**Arabidopsis thaliana PDIL2-1 Protein disulfide-isomerase like 2-1**

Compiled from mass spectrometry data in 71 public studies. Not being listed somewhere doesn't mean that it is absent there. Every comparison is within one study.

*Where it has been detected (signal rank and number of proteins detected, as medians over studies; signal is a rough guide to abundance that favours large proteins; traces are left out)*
  cell suspension culture — rank 140 of 4800 (1 study)
  dry seed — rank 160 of 2800 (1 study)
  mature pollen — rank 200 of 3700 (1 study)
  leaf trichomes — rank 100 of 940 (1 study)
  root — rank 260 of 5700 (6 studies, 190 to 1300)
  cultured cells — rank 250 of 3500 (3 studies, 110 to 340)
  seed — rank 180 of 1400 (3 studies, 130 to 420)
  seedling — rank 420 of 3800 (19 studies, middle half 340 to 520)
  rosette — rank 400 of 2500 (5 studies, 280 to 560)
  whole plant — rank 560 of 4600 (5 studies, 280 to 740)
  shoot — rank 560 of 4400 (5 studies, 250 to 1300)
  leaf — rank 460 of 2300 (16 studies, middle half 360 to 560)
  embryo — rank 420 of 1900 (1 study)
  leaf epidermis (Arabidopsis thaliana with Fusarium graminearum) — rank 620 of 3600 (1 study)
  seedling (Arabidopsis thaliana with Actinacidiphila cocklensis) — rank 530 of 2400 (1 study)
  seedling (Arabidopsis thaliana with Actinacidiphila bryophytorum) — rank 560 of 2400 (1 study)
  leaf epidermis — rank 940 of 3700 (1 study)

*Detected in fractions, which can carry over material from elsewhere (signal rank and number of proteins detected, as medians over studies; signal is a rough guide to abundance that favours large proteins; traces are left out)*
  inflorescence, nuclei-enriched extract — rank 18 of 3200 (1 study)
  cell suspension culture, soluble fraction — rank 260 of 6000 (1 study)
  seed, monosomes — rank 290 of 6300 (1 study)
  seed, polysomes — rank 270 of 5300 (1 study)
  hypocotyl, membranes — rank 120 of 910 (1 study)
  leaf, membranes — rank 240 of 2000 (2 studies, 230 to 240)
  chloroplasts — rank 330 of 3700 (1 study)
  leaf, Golgi apparatus — rank 220 of 730 (1 study)
  hypocotyl, cytosol — rank 740 of 2900 (1 study)

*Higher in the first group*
  amiNAA10 knockdown vs wild type [leaves of Arabidopsis thaliana]: 1.7x (n=3)
  pNHP1 line vs wild type [leaves of 28-day-old Arabidopsis thaliana plants]: 1.8x (n=3)
  pNHP2 line vs wild type [leaves of 28-day-old Arabidopsis thaliana plants]: 1.8x (n=3)

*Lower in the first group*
  96 h white light vs 0 h (etiolated) [whole seedlings of Arabidopsis thaliana Col-0 grown 3 days in the dark]: 1.6x (n=3)